SEMA5B – Semaphorin-5B, Homo sapiens

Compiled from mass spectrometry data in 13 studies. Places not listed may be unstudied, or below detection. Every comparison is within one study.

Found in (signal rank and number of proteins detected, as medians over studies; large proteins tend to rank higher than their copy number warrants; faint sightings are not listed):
• COR-L24 cells — no. 3700 of 8500 (1 study)
• induced neurons — no. 4200 of 7600 (3 studies, 2800 to 4700)
• iPSC-derived neural cells — no. 4700 of 8300 (1 study)
• iPSC-derived astrocytes (Homo sapiens with JC polyomavirus) — no. 5000 of 7600 (1 study)
• embryoid bodies — no. 6500 of 9500 (1 study)

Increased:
• Ngn2-induced neurons (18 days) vs hiPSCs, in human hiPSC-derived Ngn2-induced neurons vs human hiPSCs: 12-fold (n=2)
• day 1 vs day 0 of neuronal differentiation, in H9 human embryonic stem cells differentiating into induced neurons by NGN2 induction: 1.6-fold (n=2)
• day 2 vs day 0 of neuronal differentiation, in H9 human embryonic stem cells differentiating into induced neurons by NGN2 induction: 4-fold (n=2)
• day 4 vs day 0 of neuronal differentiation, in H9 human embryonic stem cells differentiating into induced neurons by NGN2 induction: 3.2-fold (n=2)
• day 6 vs day 0 of neuronal differentiation, in H9 human embryonic stem cells differentiating into induced neurons by NGN2 induction: 3.6-fold (n=2); this study has 3 more such comparisons
• day 17 of differentiation vs day 0 iPSCs, in human Ff-I01 iPSCs differentiated into hepatocyte-like cells in 2D culture: 20-fold (n=2)
• day 21 of differentiation vs day 0 iPSCs, in human Ff-I01 iPSCs differentiated into hepatocyte-like cells in 2D culture: 4.6-fold (n=3)

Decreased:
• triciribine (6 h) vs DMSO (6 h), in human ALL-SIL T-cell acute lymphoblastic leukemia cells: 1.5-fold (n=4)
• LPS (24 h) vs untreated, in differentiated polarized monolayers of human ARPE-19 cells: 1.5-fold (n=3)
• 14 days of differentiation (PBS) vs undifferentiated, in human neural stem cells differentiated in culture for 14 days vs human neural stem cells in culture: 1.5-fold (n=3)
• induced hepatocytes vs iPSCs, both control, in induced hepatocytes differentiated from human iPSCs in culture vs human induced pluripotent stem cells: quantified only in iPSC control (n=5)
• JC polyomavirus infection (day 14) vs mock infection, in small extracellular vesicles from the supernatant of human iPSC-derived astrocytes: 2.2-fold (n=4)
• TNFα and IL-1β stimulation (7 days) vs unstimulated, in small extracellular vesicles from the supernatant of human iPSC-derived astrocytes: quantified only in resting D7 (n=5)
• day 7 of neuronal differentiation vs undifferentiated iPSCs, in human KOLF2.1J iPSCs differentiated into neurons in culture: 3.7-fold (n=5)